Rtl8c Cxx1c protein, Mus musculus [Q9D6I0]

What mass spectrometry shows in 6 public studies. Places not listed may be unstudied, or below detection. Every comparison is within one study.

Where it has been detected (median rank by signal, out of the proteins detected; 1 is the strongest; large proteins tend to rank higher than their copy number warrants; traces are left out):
kidney — no. 4100 of 6800 (1 study)
pancreatic islets — no. 3900 of 5900 (1 study)
kidney glomerulus — no. 4900 of 8800 (1 study)
brain — no. 5000 of 8100 (2 studies, 4400 to 5700)
thalamus — no. 6000 of 8800 (1 study)